## Nicolin-1 (Nicn1) in Mus musculus [Q9CQM0]

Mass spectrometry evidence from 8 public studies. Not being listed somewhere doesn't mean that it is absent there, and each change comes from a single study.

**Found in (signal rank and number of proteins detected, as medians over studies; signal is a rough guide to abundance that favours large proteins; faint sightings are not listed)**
  lens fiber cells [no. 1500 of 2300 (1 study)]
  cortical neurons [no. 4400 of 6900 (1 study)]
  MIN6 cells [no. 5000 of 8300 (1 study)]
  primary neurons [no. 5600 of 9200 (1 study)]
  brain [no. 5700 of 9400 (3 studies, 5400 to 6900)]

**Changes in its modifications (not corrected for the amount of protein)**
  S142 phosphorylation (Q9CQM0): cortex of 4-6 week-old mice; TrkC D240A;D242A knock-in vs wild type: 1.3× higher (n=4)